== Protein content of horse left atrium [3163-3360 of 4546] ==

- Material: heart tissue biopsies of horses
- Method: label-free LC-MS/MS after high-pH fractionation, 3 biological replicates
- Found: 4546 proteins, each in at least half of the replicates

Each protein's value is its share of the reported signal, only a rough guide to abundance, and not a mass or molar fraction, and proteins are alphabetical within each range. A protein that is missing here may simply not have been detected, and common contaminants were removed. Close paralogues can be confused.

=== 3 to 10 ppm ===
{"Gene": "ABCF3", "Protein name": "ATP-binding cassette, sub-family F (GCN20), member 3"}
{"Gene": "ABLIM2", "Protein name": "actin binding LIM protein family, member 2"}
{"Gene": "ACOX1", "Protein name": "acyl-CoA oxidase 1, palmitoyl"}
{"Gene": "ACOX3", "Protein name": "acyl-CoA oxidase 3, pristanoyl"}
{"Gene": "ACSL5", "Protein name": "acyl-CoA synthetase long-chain family member 5"}
{"Gene": "ADAM10", "Protein name": "ADAM metallopeptidase domain 10"}
{"Gene": "AIDA", "Protein name": "axin interactor, dorsalization associated"}
{"Gene": "ALAS1", "Protein name": "aminolevulinate, delta-, synthase 1"}
{"Gene": "ALG13", "Protein name": "ALG13, UDP-N-acetylglucosaminyltransferase subunit"}
{"Gene": "ANKRD16", "Protein name": "ankyrin repeat domain 16"}
{"Gene": "AP1G1", "Protein name": "adaptor-related protein complex 1, gamma 1 subunit"}
{"Gene": "APOD", "Protein name": "apolipoprotein D"}
{"Gene": "ARGLU1", "Protein name": "Uncharacterized protein"}
{"Gene": "ATP6V1C1", "Protein name": "Uncharacterized protein"}
{"Gene": "C1orf50", "Protein name": "chromosome 1 open reading frame 50"}
{"Gene": "C1S", "Protein name": "complement component 1, s subcomponent"}
{"Gene": "C6orf136", "Protein name": "chromosome 6 open reading frame 136"}
{"Gene": "CAPZA1", "Protein name": "capping protein (actin filament) muscle Z-line, alpha 1"}
{"Gene": "CBX1", "Protein name": "chromobox homolog 1"}
{"Gene": "CCDC115", "Protein name": "coiled-coil domain containing 115"}
{"Gene": "CCDC186", "Protein name": "coiled-coil domain containing 186"}
{"Gene": "CCNY", "Protein name": "cyclin Y"}
{"Gene": "CD9", "Protein name": "CD9 molecule"}
{"Gene": "CEP170", "Protein name": "centrosomal protein 170kDa"}
{"Gene": "CHMP1B", "Protein name": "charged multivesicular body protein 1B"}
{"Gene": "CHN1", "Protein name": "chimerin 1"}
{"Gene": "CNOT1", "Protein name": "CCR4-NOT transcription complex, subunit 1"}
{"Gene": "CNPY3", "Protein name": "canopy FGF signaling regulator 3"}
{"Gene": "COG5", "Protein name": "component of oligomeric golgi complex 5"}
{"Gene": "COLEC12", "Protein name": "collectin sub-family member 12"}
{"Gene": "COMMD2", "Protein name": "COMM domain containing 2"}
{"Gene": "COMMD4", "Protein name": "COMM domain containing 4"}
{"Gene": "COPZ2", "Protein name": "coatomer protein complex, subunit zeta 2"}
{"Gene": "CPSF6", "Protein name": "cleavage and polyadenylation specific factor 6, 68kDa"}
{"Gene": "CSK", "Protein name": "c-src tyrosine kinase"}
{"Gene": "CSTF2", "Protein name": "cleavage stimulation factor, 3 pre-RNA, subunit 2, 64kDa"}
{"Gene": "CUEDC2", "Protein name": "CUE domain containing 2"}
{"Gene": "CUL4B", "Protein name": "cullin 4B"}
{"Gene": "CYBRD1", "Protein name": "cytochrome b reductase 1"}
{"Gene": "DCAF7", "Protein name": "DDB1 and CUL4 associated factor 7"}
{"Gene": "DCPS", "Protein name": "decapping enzyme, scavenger"}
{"Gene": "DDRGK1", "Protein name": "DDRGK domain containing 1"}
{"Gene": "DMAC2", "Protein name": "ATP5S-like"}
{"Gene": "DOHH", "Protein name": "deoxyhypusine hydroxylase/monooxygenase"}
{"Gene": "DPT", "Protein name": "dermatopontin"}
{"Gene": "EIF2B3", "Protein name": "Translation initiation factor eIF-2B subunit gamma-like protein"}
{"Gene": "EIF6", "Protein name": "Eukaryotic translation initiation factor 6"}
{"Gene": "ELMO1", "Protein name": "engulfment and cell motility 1"}
{"Gene": "EML4", "Protein name": "echinoderm microtubule associated protein like 4"}
{"Gene": "ENSECAG00000000483", "Protein name": "Uncharacterized protein"}
{"Gene": "ENSECAG00000002016", "Protein name": "Uncharacterized protein"}
{"Gene": "ENSECAG00000004121", "Protein name": "Uncharacterized protein"}
{"Gene": "ENSECAG00000006082", "Protein name": "Uncharacterized protein"}
{"Gene": "ENSECAG00000012571", "Protein name": "Uncharacterized protein"}
{"Gene": "ENSECAG00000018601", "Protein name": "Uncharacterized protein"}
{"Gene": "EPB41L1", "Protein name": "erythrocyte membrane protein band 4.1-like 1"}
{"Gene": "EPS8", "Protein name": "epidermal growth factor receptor pathway substrate 8"}
{"Gene": "ERGIC1", "Protein name": "endoplasmic reticulum-golgi intermediate compartment (ERGIC) 1"}
{"Gene": "ERI3", "Protein name": "ERI1 exoribonuclease family member 3"}
{"Gene": "FAM114A1", "Protein name": "family with sequence similarity 114, member A1"}
{"Gene": "FBXO6", "Protein name": "F-box protein 6"}
{"Gene": "FHIT", "Protein name": "fragile histidine triad"}
{"Gene": "FMC1", "Protein name": "chromosome 7 open reading frame 55"}
{"Gene": "FNBP1L", "Protein name": "formin binding protein 1-like"}
{"Gene": "FOXRED1", "Protein name": "FAD-dependent oxidoreductase domain containing 1"}
{"Gene": "FUOM", "Protein name": "fucose mutarotase"}
{"Gene": "FYTTD1", "Protein name": "forty-two-three domain containing 1"}
{"Gene": "GAB1", "Protein name": "Uncharacterized protein"}
{"Gene": "GALE", "Protein name": "UDP-galactose-4-epimerase"}
{"Gene": "GAP43", "Protein name": "growth associated protein 43"}
{"Gene": "GCOM1", "Protein name": "GRINL1A complex locus 1"}
{"Gene": "GFPT1", "Protein name": "glutamine--fructose-6-phosphate transaminase 1"}
{"Gene": "GGPS1", "Protein name": "geranylgeranyl diphosphate synthase 1"}
{"Gene": "GNG2", "Protein name": "guanine nucleotide binding protein (G protein), gamma 2"}
{"Gene": "GOLM1", "Protein name": "golgi membrane protein 1"}
{"Gene": "GOSR1", "Protein name": "Golgi SNAP receptor complex member 1"}
{"Gene": "GPC4", "Protein name": "glypican 4"}
{"Gene": "GPCPD1", "Protein name": "glycerophosphocholine phosphodiesterase GDE1 homolog (S. cerevisiae)"}
{"Gene": "GTPBP8", "Protein name": "GTP-binding protein 8 (putative)"}
{"Gene": "HACL1", "Protein name": "2-hydroxyacyl-CoA lyase 1"}
{"Gene": "HMGN2", "Protein name": "high mobility group nucleosomal binding domain 2"}
{"Gene": "HSD17B11", "Protein name": "hydroxysteroid (17-beta) dehydrogenase 11"}
{"Gene": "ILKAP", "Protein name": "integrin-linked kinase-associated serine/threonine phosphatase"}
{"Gene": "INMT", "Protein name": "Uncharacterized protein"}
{"Gene": "IPO9", "Protein name": "importin 9"}
{"Gene": "IRGQ", "Protein name": "immunity-related GTPase family, Q"}
{"Gene": "IVNS1ABP", "Protein name": "influenza virus NS1A binding protein"}
{"Gene": "KIF1B", "Protein name": "kinesin family member 1B"}
{"Gene": "KPNA6", "Protein name": "karyopherin alpha 6 (importin alpha 7)"}
{"Gene": "LMBRD1", "Protein name": "LMBR1 domain containing 1"}
{"Gene": "LPIN1", "Protein name": "lipin 1"}
{"Gene": "LRIG1", "Protein name": "leucine-rich repeats and immunoglobulin-like domains 1"}
{"Gene": "LRRC1", "Protein name": "leucine rich repeat containing 1"}
{"Gene": "MAGT1", "Protein name": "magnesium transporter 1"}
{"Gene": "MAN2A2", "Protein name": "mannosidase, alpha, class 2A, member 2"}
{"Gene": "MBLAC1", "Protein name": "metallo-beta-lactamase domain containing 1"}
{"Gene": "MFAP5", "Protein name": "microfibrillar associated protein 5"}
{"Gene": "MGAM", "Protein name": "maltase-glucoamylase (alpha-glucosidase)"}
{"Gene": "MIF4GD", "Protein name": "MIF4G domain containing"}
{"Gene": "MOGAT1", "Protein name": "monoacylglycerol O-acyltransferase 1"}
{"Gene": "MRPL10", "Protein name": "mitochondrial ribosomal protein L10"}
{"Gene": "MRPL51", "Protein name": "mitochondrial ribosomal protein L51"}
{"Gene": "MTMR1", "Protein name": "myotubularin related protein 1"}
{"Gene": "MUC15", "Protein name": "mucin 15, cell surface associated"}
{"Gene": "NASP", "Protein name": "nuclear autoantigenic sperm protein (histone-binding)"}
{"Gene": "NAV1", "Protein name": "neuron navigator 1"}
{"Gene": "NCKIPSD", "Protein name": "NCK interacting protein with SH3 domain"}
{"Gene": "NCLN", "Protein name": "nicalin"}
{"Gene": "NFIA", "Protein name": "nuclear factor I/A"}
{"Gene": "NPC1", "Protein name": "Niemann-Pick disease, type C1"}
{"Gene": "NSUN4", "Protein name": "NOP2/Sun domain family, member 4"}
{"Gene": "NUP133", "Protein name": "nucleoporin 133kDa"}
{"Gene": "NUP43", "Protein name": "nucleoporin 43kDa"}
{"Gene": "NUP62", "Protein name": "nucleoporin 62kDa"}
{"Gene": "OLFML1", "Protein name": "olfactomedin-like 1"}
{"Gene": "OSBPL11", "Protein name": "oxysterol binding protein-like 11"}
{"Gene": "PAWR", "Protein name": "PRKC, apoptosis, WT1, regulator"}
{"Gene": "PDGFRA", "Protein name": "platelet-derived growth factor receptor, alpha polypeptide"}
{"Gene": "PDLIM3", "Protein name": "PDZ and LIM domain 3"}
{"Gene": "PGLYRP2", "Protein name": "peptidoglycan recognition protein 2"}
{"Gene": "PHKA2", "Protein name": "phosphorylase kinase, alpha 2 (liver)"}
{"Gene": "PLEKHF2", "Protein name": "pleckstrin homology domain containing, family F (with FYVE domain) member 2"}
{"Gene": "PLXDC2", "Protein name": "plexin domain containing 2"}
{"Gene": "PNPLA2", "Protein name": "patatin-like phospholipase domain containing 2"}
{"Gene": "PPM1G", "Protein name": "Uncharacterized protein"}
{"Gene": "PPM1L", "Protein name": "protein phosphatase, Mg2+/Mn2+ dependent, 1L"}
{"Gene": "PPP1R1A", "Protein name": "protein phosphatase 1, regulatory (inhibitor) subunit 1A"}
{"Gene": "PRKAB1", "Protein name": "protein kinase, AMP-activated, beta 1 non-catalytic subunit"}
{"Gene": "PRKCA", "Protein name": "protein kinase C, alpha"}
{"Gene": "PTMA", "Protein name": "prothymosin, alpha"}
{"Gene": "PXDN", "Protein name": "peroxidasin homolog (Drosophila)"}
{"Gene": "RAB23", "Protein name": "RAB23, member RAS oncogene family"}
{"Gene": "RABL3", "Protein name": "RAB, member of RAS oncogene family-like 3"}
{"Gene": "RAD50", "Protein name": "RAD50 homolog (S. cerevisiae)"}
{"Gene": "RBM17", "Protein name": "RNA binding motif protein 17"}
{"Gene": "RBM38", "Protein name": "RNA binding motif protein 38"}
{"Gene": "RBM8A", "Protein name": "RNA binding motif protein 8A"}
{"Gene": "RBPMS2", "Protein name": "Uncharacterized protein"}
{"Gene": "REPS1", "Protein name": "RALBP1 associated Eps domain containing 1"}
{"Gene": "RER1", "Protein name": "retention in endoplasmic reticulum sorting receptor 1"}
{"Gene": "RGS6", "Protein name": "regulator of G-protein signaling 6"}
{"Gene": "RMND1", "Protein name": "required for meiotic nuclear division 1 homolog (S. cerevisiae)"}
{"Gene": "SCYL2", "Protein name": "SCY1-like 2 (S. cerevisiae)"}
{"Gene": "SERPINB10", "Protein name": "Equus caballus serpin peptidase inhibitor, clade B (ovalbumin), member 10 (SERPINB10), mRNA."}
{"Gene": "SF3B5", "Protein name": "splicing factor 3b, subunit 5, 10kDa"}
{"Gene": "SIRT4", "Protein name": "sirtuin 4"}
{"Gene": "SLC25A25", "Protein name": "solute carrier family 25 (mitochondrial carrier"}
{"Gene": "SLC6A2", "Protein name": "solute carrier family 6 (neurotransmitter transporter), member 2"}
{"Gene": "SLIT3", "Protein name": "slit homolog 3 (Drosophila)"}
{"Gene": "SNAPIN", "Protein name": "SNAP-associated protein"}
{"Gene": "SNRPF", "Protein name": "small nuclear ribonucleoprotein polypeptide F"}
{"Gene": "SNW1", "Protein name": "SNW domain containing 1"}
{"Gene": "SNX18", "Protein name": "sorting nexin 18"}
{"Gene": "SPCS3", "Protein name": "signal peptidase complex subunit 3 homolog (S. cerevisiae)"}
{"Gene": "SRC", "Protein name": "SRC proto-oncogene, non-receptor tyrosine kinase"}
{"Gene": "SRP14", "Protein name": "signal recognition particle 14kDa (homologous Alu RNA binding protein)"}
{"Gene": "SRR", "Protein name": "serine racemase"}
{"Gene": "STAT5B", "Protein name": "signal transducer and activator of transcription 5B"}
{"Gene": "STIM1", "Protein name": "stromal interaction molecule 1"}
{"Gene": "STK3", "Protein name": "serine/threonine kinase 3"}
{"Gene": "SYN2", "Protein name": "synapsin II"}
{"Gene": "SYPL1", "Protein name": "synaptophysin-like 1"}
{"Gene": "TAB1", "Protein name": "TGF-beta activated kinase 1/MAP3K7 binding protein 1"}
{"Gene": "TBCC", "Protein name": "tubulin folding cofactor C"}
{"Gene": "TCERG1", "Protein name": "transcription elongation regulator 1"}
{"Gene": "TES", "Protein name": "testis derived transcript (3 LIM domains)"}
{"Gene": "TFEB", "Protein name": "transcription factor EB"}
{"Gene": "TGFB1I1", "Protein name": "transforming growth factor beta 1 induced transcript 1"}
{"Gene": "THEM4", "Protein name": "thioesterase superfamily member 4"}
{"Gene": "TIMM10B", "Protein name": "Uncharacterized protein"}
{"Gene": "TINAGL1", "Protein name": "tubulointerstitial nephritis antigen-like 1"}
{"Gene": "TMED1", "Protein name": "transmembrane emp24 protein transport domain containing 1"}
{"Gene": "TMEM223", "Protein name": "transmembrane protein 223"}
{"Gene": "TMEM35A", "Protein name": "transmembrane protein 35"}
{"Gene": "TMEM38A", "Protein name": "transmembrane protein 38A"}
{"Gene": "TMEM70", "Protein name": "transmembrane protein 70"}
{"Gene": "TNIP1", "Protein name": "TNFAIP3 interacting protein 1"}
{"Gene": "TOMM34", "Protein name": "translocase of outer mitochondrial membrane 34"}
{"Gene": "TOP3B", "Protein name": "topoisomerase (DNA) III beta"}
{"Gene": "TRAPPC12", "Protein name": "trafficking protein particle complex 12"}
{"Gene": "TRIO", "Protein name": "trio Rho guanine nucleotide exchange factor"}
{"Gene": "TSC1", "Protein name": "tuberous sclerosis 1"}
{"Gene": "U2AF1", "Protein name": "Uncharacterized protein"}
{"Gene": "UBA7", "Protein name": "ubiquitin-like modifier activating enzyme 7"}
{"Gene": "UBQLN4", "Protein name": "ubiquilin 4"}
{"Gene": "UBR3", "Protein name": "ubiquitin protein ligase E3 component n-recognin 3 (putative)"}
{"Gene": "USP8", "Protein name": "ubiquitin specific peptidase 8"}
{"Gene": "VAC14", "Protein name": "Vac14 homolog (S. cerevisiae)"}
{"Gene": "VCAM1", "Protein name": "vascular cell adhesion molecule 1"}
{"Gene": "VCPIP1", "Protein name": "Uncharacterized protein"}
{"Gene": "VTI1B", "Protein name": "vesicle transport through interaction with t-SNAREs 1B"}
{"Gene": "WASHC1", "Protein name": "Uncharacterized protein"}
{"Gene": "WDR26", "Protein name": "WD repeat domain 26"}
{"Gene": "WDR5", "Protein name": "WD repeat domain 5"}
{"Gene": "WDR92", "Protein name": "Uncharacterized protein"}
{"Gene": "WNK2", "Protein name": "WNK lysine deficient protein kinase 2"}
{"Gene": "YOD1", "Protein name": "YOD1 deubiquitinase"}
{"Gene": "ZNF207", "Protein name": "zinc finger protein 207"}